## Cfd – Complement factor D, Rattus norvegicus

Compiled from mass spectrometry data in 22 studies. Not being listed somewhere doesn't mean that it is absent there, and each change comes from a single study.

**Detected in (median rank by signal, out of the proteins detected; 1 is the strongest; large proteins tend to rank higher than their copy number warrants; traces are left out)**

- urine: rank 190 of 1900 (1 study)
- blood plasma: rank 120 of 230 (3 studies, 79 to 140)
- bronchoalveolar lavage fluid: rank 280 of 470 (1 study)
- cerebrospinal fluid: rank 410 of 730 (2 studies, 160 to 670)
- heart: rank 1300 of 3200 (6 studies, 800 to 4700)
- right atrium: rank 2400 of 5700 (1 study)
- left atrium: rank 2400 of 5600 (1 study)
- kidney: rank 2400 of 5100 (5 studies, 1500 to 4800)
- left ventricle: rank 2500 of 5400 (1 study)
- right ventricle: rank 2600 of 5300 (1 study)
- testis: rank 2000 of 2900 (1 study)
- neurointermediate lobe of pituitary: rank 3300 of 6800 (1 study)
- heart left ventricle: rank 2600 of 3900 (1 study)
- lung: rank 3100 of 5100 (3 studies, 1700 to 4700)
- spinal cord: rank 4500 of 7100 (1 study)

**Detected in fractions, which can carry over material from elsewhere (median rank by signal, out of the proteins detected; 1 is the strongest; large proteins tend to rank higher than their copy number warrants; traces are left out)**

- urine, extracellular vesicles: rank 120 of 410 (1 study)
- NR8383 macrophages, culture medium: rank 140 of 540 (1 study)

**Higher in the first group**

- 3 h after oleic acid vs before treatment [lung tissue of rats]: 3.5× (n=3)
- 6 h after oleic acid vs before treatment [lung tissue of rats]: 3× (n=3)
- 24 h after oleic acid vs before treatment [lung tissue of rats]: 1.7× (n=3)
- cryoapplication spinal cord injury site vs intact (15 h) [spinal cord of adult Sprague-Dawley rats]: 6.7× (n=2)

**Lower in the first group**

- ZSF1 obese HFpEF vs WKY control [liver of rats]: 1.8× (n=5)